CCDC6 (Uncharacterized protein), Gallus gallus [A0A1D5NTR1]

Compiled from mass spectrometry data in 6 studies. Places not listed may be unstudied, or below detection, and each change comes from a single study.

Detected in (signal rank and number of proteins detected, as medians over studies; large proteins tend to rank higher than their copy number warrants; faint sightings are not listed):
* DT40 cells: #1500 of 6100 (1 study)
* bursa of Fabricius (Gallus gallus with Reticuloendotheliosis virus): #1500 of 5600 (1 study)
* brain: #2400 of 6300 (1 study)
* chondrogenic micromass culture: #3000 of 5900 (1 study)
* midbrain: #3100 of 5800 (1 study)

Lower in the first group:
* chondrogenic micromass cultures from chicken embryonic limb bud chondroprogenitor cells; day 6 vs day 1 of chondrogenic culture: 1.7-fold (n=3)

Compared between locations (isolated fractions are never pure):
* Gallus gallus embryo cells; migrasomes (collagen) vs cell body: 1.3-fold lower (n=3)
* Gallus gallus embryo cells; migrasomes (trypsin) vs cell body: 1.5-fold lower (n=2)